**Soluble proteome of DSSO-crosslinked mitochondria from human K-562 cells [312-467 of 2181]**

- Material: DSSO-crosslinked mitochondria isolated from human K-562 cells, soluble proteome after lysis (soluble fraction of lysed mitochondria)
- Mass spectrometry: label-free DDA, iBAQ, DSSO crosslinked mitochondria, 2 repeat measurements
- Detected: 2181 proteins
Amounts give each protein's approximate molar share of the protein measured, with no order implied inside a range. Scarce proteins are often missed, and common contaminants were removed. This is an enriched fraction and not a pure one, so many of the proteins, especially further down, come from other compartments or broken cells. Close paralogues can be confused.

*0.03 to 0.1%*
- Annexin A2 (ANXA2/ANXA2P2) [P07355]: annotated in: secreted and extracellular space
- Apolipoprotein E (APOE) [P02649]: annotated in: secreted and extracellular space
- B-cell receptor-associated protein 31 (BCAP31) [P51572]: annotated in: endoplasmic reticulum
- Small ribosomal subunit protein mS37 (CHCHD1) [Q96BP2]: annotated in: mitochondrion and nucleus
- Mitochondrial intermembrane space import and assembly protein 40 (CHCHD4) [Q8N4Q1]: annotated in: mitochondrion
- ATP-dependent clpX-like chaperone, mitochondrial (CLPX) [O76031]: annotated in: mitochondrion
- Cartilage-associated protein (CRTAP) [O75718]: annotated in: secreted and extracellular space
- Cathepsin B (CTSB) [P07858]: annotated in: lysosome and melanosome
- Procathepsin L (CTSL) [P07711]: annotated in: lysosome and apical cell membrane
- Cathepsin Z (CTSZ) [Q9UBR2]: annotated in: lysosome
- DnaJ homolog subfamily B member 11 (DNAJB11) [Q9UBS4]: annotated in: endoplasmic reticulum
- Deoxyribonuclease-2-alpha (DNASE2) [O00115]: annotated in: lysosome
- GTPase Era, mitochondrial (ERAL1) [O75616]: annotated in: mitochondrion
- Endoplasmic reticulum aminopeptidase 1 (ERAP1) [Q9NZ08]: annotated in: endoplasmic reticulum
- Oxaloacetate tautomerase FAHD1, mitochondrial (FAHD1) [Q6P587]: annotated in: mitochondrion and cytoplasm
- Frataxin, mitochondrial (FXN) [Q16595]: annotated in: mitochondrion and cytoplasm
- Large ribosomal subunit protein mL64 (GADD45GIP1) [Q8TAE8]: annotated in: mitochondrion and nucleus
- Gamma-glutamyl hydrolase (GGH) [Q92820]: annotated in: secreted and extracellular space
- Guanine nucleotide-binding protein G(I)/G(S)/G(T) subunit beta-1 (GNB1) [P62873]
- Guanine nucleotide-binding protein G(I)/G(S)/G(O) subunit gamma-5 (GNG5) [P63218]: annotated in: cell membrane
- Beta-hexosaminidase subunit alpha (HEXA) [P06865]: annotated in: lysosome
- HIG1 domain family member 1A, mitochondrial (HIGD1A) [Q9Y241]: annotated in: mitochondrion
- Heterogeneous nuclear ribonucleoproteins C1/C2 (HNRNPC) [P07910]: annotated in: nucleus
- Hydroxysteroid dehydrogenase-like protein 2 (HSDL2) [Q6YN16]: annotated in: peroxisome and mitochondrion
- Isocitrate dehydrogenase [NADP], mitochondrial (IDH2) [P48735]: annotated in: mitochondrion
- Alpha-ketoglutarate dehydrogenase component 4 (KGD4) [P82909]: annotated in: mitochondrion
- Lysosome-associated membrane glycoprotein 2 (LAMP2) [P13473]: annotated in: lysosome and endosome membrane
- L-lactate dehydrogenase B chain (LDHB) [P07195]: annotated in: cytoplasm and mitochondrion
- Acyl-protein thioesterase 1 (LYPLA1) [O75608]: annotated in: cytoplasm and cell membrane
- Multiple coagulation factor deficiency protein 2 (MCFD2) [Q8NI22]: annotated in: endoplasmic reticulum and Golgi
- Mitochondrial ribosome and complex I assembly factor AltMIEF1 (MIEF1) [L0R8F8]: annotated in: mitochondrion
- Macrophage migration inhibitory factor (MIF) [P14174]: annotated in: secreted and cytoplasm
- Corrinoid adenosyltransferase MMAB (MMAB) [Q96EY8]: annotated in: mitochondrion
- 55 kDa erythrocyte membrane protein (MPP1) [Q00013]: annotated in: cell membrane and cell projection
- rRNA methyltransferase 1, mitochondrial (MRM1) [Q6IN84]: annotated in: mitochondrion
- Large ribosomal subunit protein uL15m (MRPL15) [Q9P015]: annotated in: mitochondrion
- Large ribosomal subunit protein bL17m (MRPL17) [Q9NRX2]: annotated in: mitochondrion
- Large ribosomal subunit protein bL19m (MRPL19) [P49406]: annotated in: mitochondrion
- Large ribosomal subunit protein uL2m (MRPL2) [Q5T653]: annotated in: mitochondrion
- Large ribosomal subunit protein bL21m (MRPL21) [Q7Z2W9]: annotated in: mitochondrion
- Large ribosomal subunit protein uL22m (MRPL22) [Q9NWU5]: annotated in: mitochondrion
- Large ribosomal subunit protein uL24m (MRPL24) [Q96A35]: annotated in: mitochondrion
- Large ribosomal subunit protein uL30m (MRPL30) [Q8TCC3]: annotated in: mitochondrion
- Large ribosomal subunit protein mL44 (MRPL44) [Q9H9J2]: annotated in: mitochondrion
- Large ribosomal subunit protein mL45 (MRPL45) [Q9BRJ2]: annotated in: mitochondrion
- Large ribosomal subunit protein mL46 (MRPL46) [Q9H2W6]: annotated in: mitochondrion
- Large ribosomal subunit protein mL48 (MRPL48) [Q96GC5]: annotated in: mitochondrion
- Large ribosomal subunit protein mL53 (MRPL53) [Q96EL3]: annotated in: mitochondrion
- Large ribosomal subunit protein mL55 (MRPL55) [Q7Z7F7]: annotated in: mitochondrion
- Small ribosomal subunit protein mS35 (MRPS35) [P82673]: annotated in: mitochondrion
- Ribosome-recycling factor, mitochondrial (MRRF) [Q96E11]: annotated in: mitochondrion
- Bifunctional methylenetetrahydrofolate dehydrogenase/cyclohydrolase 2, mitochondrial (MTHFD2L) [Q9H903]: annotated in: mitochondrion
- NADH dehydrogenase [ubiquinone] 1 beta subcomplex subunit 9 (NDUFB9) [Q9Y6M9]: annotated in: mitochondrion
- NADH-ubiquinone oxidoreductase 75 kDa subunit, mitochondrial (NDUFS1) [P28331]: annotated in: mitochondrion
- NADH dehydrogenase [ubiquinone] iron-sulfur protein 7, mitochondrial (NDUFS7) [O75251]: annotated in: mitochondrion
- NADH dehydrogenase [ubiquinone] flavoprotein 1, mitochondrial (NDUFV1) [P49821]: annotated in: mitochondrion
- Neudesin (NENF) [Q9UMX5]: annotated in: secreted and extracellular space
- Cysteine desulfurase (NFS1) [Q9Y697]: annotated in: mitochondrion and cytoplasm
- Protein NipSnap homolog 3A (NIPSNAP3A) [Q9UFN0]: annotated in: cytoplasm and cytosol
- Nucleoside diphosphate kinase B (NME2/NME2P1) [P22392]: annotated in: cytoplasm and cell projection
- Phosphoenolpyruvate carboxykinase [GTP], mitochondrial (PCK2) [Q16822]: annotated in: mitochondrion
- Profilin-1 (PFN1) [P07737]: annotated in: cytoplasm and cytoskeleton
- Serine/threonine-protein phosphatase PGAM5, mitochondrial (PGAM5) [Q96HS1]: annotated in: mitochondrion
- 5'-3' exonuclease PLD3 (PLD3) [Q8IV08]: annotated in: endoplasmic reticulum and lysosome
- Procollagen-lysine,2-oxoglutarate 5-dioxygenase 1 (PLOD1) [Q02809]: annotated in: rough endoplasmic reticulum membrane
- Inorganic pyrophosphatase 2, mitochondrial (PPA2) [Q9H2U2]: annotated in: mitochondrion
- Small ribosomal subunit protein mS39 (PTCD3) [Q96EY7]: annotated in: mitochondrion
- Ras-related protein Rab-35 (RAB35) [Q15286]: annotated in: cell membrane and membrane
- Reticulocalbin-2 (RCN2) [Q14257]: annotated in: endoplasmic reticulum
- Large ribosomal subunit protein uL16 (RPL10/RPL10L) [P27635]: annotated in: cytoplasm
- Large ribosomal subunit protein uL22 (RPL17) [P18621]: annotated in: cytoplasm
- Large ribosomal subunit protein eL20 (RPL18A) [Q02543]: annotated in: cytoplasm
- Large ribosomal subunit protein eL22 (RPL22) [P35268]: annotated in: cytoplasm
- Large ribosomal subunit protein uL6 (RPL9) [P32969]: annotated in: cytoplasm
- Small ribosomal subunit protein uS17 (RPS11) [P62280]: annotated in: cytoplasm and nucleus
- Small ribosomal subunit protein eS12 (RPS12) [P25398]: annotated in: cytoplasm and nucleus
- Small ribosomal subunit protein uS11 (RPS14) [P62263]: annotated in: cytoplasm and nucleus
- Small ribosomal subunit protein eS19 (RPS19) [P39019]: annotated in: cytoplasm and nucleus
- Small ribosomal subunit protein uS12 (RPS23) [P62266]: annotated in: cytoplasm and cytosol
- Small ribosomal subunit protein eS4, X isoform (RPS4X) [P62701]: annotated in: cytoplasm and nucleus
- Small ribosomal subunit protein eS8 (RPS8) [P62241]: annotated in: cytoplasm and membrane
- Small ribosomal subunit protein uS4 (RPS9) [P46781]: annotated in: cytoplasm and nucleus
- Small ribosomal subunit protein uS2 (RPSA/RPSA2) [P08865]: annotated in: cell membrane and cytoplasm
- 45 kDa calcium-binding protein (SDF4) [Q9BRK5]: annotated in: Golgi and cytoplasm
- Protein transport protein Sec61 subunit beta (SEC61B) [P60468]: annotated in: endoplasmic reticulum
- Sideroflexin-1 (SFXN1) [Q9H9B4]: annotated in: mitochondrion
- Neutral amino acid transporter B(0) (SLC1A5) [Q15758]: annotated in: cell membrane and melanosome
- Amino acid transporter heavy chain SLC3A2 (SLC3A2) [P08195]: annotated in: apical cell membrane and cell membrane
- Small nuclear ribonucleoprotein G (SNRPG/SNRPGP15) [P62308]: annotated in: cytoplasm and cytosol
- Signal peptidase complex subunit 3 (SPCS3) [P61009]: annotated in: endoplasmic reticulum
- Transgelin-2 (TAGLN2) [P37802]
- Dimethyladenosine transferase 2, mitochondrial (TFB2M) [Q9H5Q4]: annotated in: mitochondrion
- Thioredoxin-related transmembrane protein 1 (TMX1) [Q9H3N1]: annotated in: endoplasmic reticulum and mitochondrion
- UDP-glucose:glycoprotein glucosyltransferase 1 (UGGT1) [Q9NYU2]: annotated in: endoplasmic reticulum
- Ubiquinol-cytochrome c reductase complex assembly factor 2 (UQCC2) [Q9BRT2]: annotated in: mitochondrion
- Tyrosine--tRNA ligase, mitochondrial (YARS2) [Q9Y2Z4]: annotated in: mitochondrion
- 14-3-3 protein gamma (YWHAG) [P61981]: annotated in: cytoplasm and cytosol

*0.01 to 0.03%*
- Acyl-coenzyme A thioesterase 9, mitochondrial (ACOT9) [Q9Y305]: annotated in: mitochondrion
- CDGSH iron-sulfur domain-containing protein 2 (CISD2) [Q8N5K1]: annotated in: endoplasmic reticulum and mitochondrion
- Cytochrome c oxidase subunit 6B1 (COX6B1) [P14854]: annotated in: mitochondrion
- Cytochrome c oxidase subunit 7C, mitochondrial (COX7C) [P15954]: annotated in: mitochondrion
- ATP-dependent RNA helicase DHX30 (DHX30) [Q7L2E3]: annotated in: cytoplasm and mitochondrion
- DnaJ homolog subfamily A member 3, mitochondrial (DNAJA3) [Q96EY1]: annotated in: mitochondrion and cytoplasm
- Extended synaptotagmin-1 (ESYT1) [Q9BSJ8]: annotated in: endoplasmic reticulum and cell membrane
- Ubiquitin-like FUBI-ribosomal protein eS30 fusion protein (FAU) [P62861]: annotated in: cytoplasm and nucleus
- Adrenodoxin, mitochondrial (FDX1) [P10109]: annotated in: mitochondrion
- FAD-dependent oxidoreductase domain-containing protein 1 (FOXRED1) [Q96CU9]: annotated in: mitochondrion
- Ganglioside GM2 activator (GM2A) [P17900]: annotated in: lysosome
- Guanine nucleotide-binding protein G(i) subunit alpha-3 (GNAI3) [P08754]: annotated in: cytoplasm and cell membrane
- Glyoxylate reductase/hydroxypyruvate reductase (GRHPR) [Q9UBQ7]
- GTP-binding protein 10 (GTPBP10) [A4D1E9]: annotated in: nucleus and nucleolus
- Very-long-chain (3R)-3-hydroxyacyl-CoA dehydratase 3 (HACD3) [Q9P035]: annotated in: endoplasmic reticulum
- Beta-hexosaminidase subunit beta (HEXB) [P07686]: annotated in: lysosome and cytoplasmic vesicle
- Adenosine 5'-monophosphoramidase HINT2 (HINT2) [Q9BX68]: annotated in: mitochondrion
- Leucine--tRNA ligase, mitochondrial (LARS2) [Q15031]: annotated in: mitochondrion
- MARCKS-related protein (MARCKSL1) [P49006]: annotated in: cytoplasm and cytoskeleton
- ER membrane protein complex subunit 5 (MMGT1) [Q8N4V1]: annotated in: endoplasmic reticulum and Golgi
- Large ribosomal subunit protein uL10m (MRPL10) [Q7Z7H8]: annotated in: mitochondrion
- Large ribosomal subunit protein uL16m (MRPL16) [Q9NX20]: annotated in: mitochondrion
- Large ribosomal subunit protein uL23m (MRPL23) [Q16540]: annotated in: mitochondrion
- Large ribosomal subunit protein mL37 (MRPL37) [Q9BZE1]: annotated in: mitochondrion
- Large ribosomal subunit protein mL39 (MRPL39) [Q9NYK5]: annotated in: mitochondrion
- Large ribosomal subunit protein mL63 (MRPL57) [Q9BQC6]: annotated in: mitochondrion
- Large ribosomal subunit protein mL62 (MRPL58) [Q14197]: annotated in: mitochondrion
- Large ribosomal subunit protein bL9m (MRPL9) [Q9BYD2]: annotated in: mitochondrion
- Small ribosomal subunit protein bS18m (MRPS18C) [Q9Y3D5]: annotated in: mitochondrion
- Myosin light chain 4 (MYL4) [P12829]
- Myosin light polypeptide 6 (MYL6) [P60660]
- NADH dehydrogenase [ubiquinone] 1 beta subcomplex subunit 1 (NDUFB1) [O75438]: annotated in: mitochondrion
- NADH dehydrogenase [ubiquinone] iron-sulfur protein 6, mitochondrial (NDUFS6) [O75380]: annotated in: mitochondrion
- NADH dehydrogenase [ubiquinone] iron-sulfur protein 8, mitochondrial (NDUFS8) [O00217]: annotated in: mitochondrion
- Protein NipSnap homolog 2 (NIPSNAP2) [O75323]: annotated in: mitochondrion
- Sterol-4-alpha-carboxylate 3-dehydrogenase, decarboxylating (NSDHL) [Q15738]: annotated in: endoplasmic reticulum and lipid droplet
- Glutamyl-tRNA(Gln) amidotransferase subunit A, mitochondrial (QRSL1) [Q9H0R6]: annotated in: mitochondrion
- Ras-related protein Rab-6A (RAB6A) [P20340]: annotated in: Golgi and cytoplasmic vesicle
- Ras-related protein Rab-8A (RAB8A) [P61006]: annotated in: cell membrane and Golgi
- Ran-specific GTPase-activating protein (RANBP1) [P43487]
- RCC1-like G exchanging factor-like protein (RCC1L) [Q96I51]: annotated in: mitochondrion
- Transforming protein RhoA (RHOA) [P61586]: annotated in: cell membrane and cytoplasm
- Large ribosomal subunit protein eL36 (RPL36) [Q9Y3U8]: annotated in: cytoplasm and cytosol
- Small ribosomal subunit protein uS5 (RPS2) [P15880]: annotated in: cytoplasm and nucleus
- Small ribosomal subunit protein eS1 (RPS3A) [P61247]: annotated in: cytoplasm and nucleus
- Small ribosomal subunit protein eS6 (RPS6) [P62753]: annotated in: cytoplasm and nucleus
- Signal recognition particle receptor subunit beta (SRPRB) [Q9Y5M8]: annotated in: endoplasmic reticulum
- Translocon-associated protein subunit alpha (SSR1) [P43307]: annotated in: endoplasmic reticulum
- Translocon-associated protein subunit delta (SSR4) [P51571]: annotated in: endoplasmic reticulum
- Dolichyl-diphosphooligosaccharide--protein glycosyltransferase subunit STT3A (STT3A) [P46977]: annotated in: endoplasmic reticulum
- Threonine--tRNA ligase, mitochondrial (TARS2) [Q9BW92]: annotated in: mitochondrion
- Dimethyladenosine transferase 1, mitochondrial (TFB1M) [Q8WVM0]: annotated in: mitochondrion
- Mitochondrial import inner membrane translocase subunit TIM50 (TIMM50) [Q3ZCQ8]: annotated in: mitochondrion and nucleus
- Mitochondrial import inner membrane translocase subunit Tim9 (TIMM9) [Q9Y5J7]: annotated in: mitochondrion
- Calcium load-activated calcium channel (TMCO1) [Q9UM00]: annotated in: endoplasmic reticulum and Golgi
- Transmembrane emp24 domain-containing protein 2 (TMED2) [Q15363]: annotated in: cytoplasmic vesicle membrane and cytoplasmic vesicle
- Transmembrane protein 33 (TMEM33) [P57088]: annotated in: endoplasmic reticulum and melanosome
- Mitochondrial import receptor subunit TOM70 (TOMM70) [O94826]: annotated in: mitochondrion
- Vesicle-associated membrane protein 8 (VAMP8) [Q9BV40]: annotated in: lysosome and early endosome membrane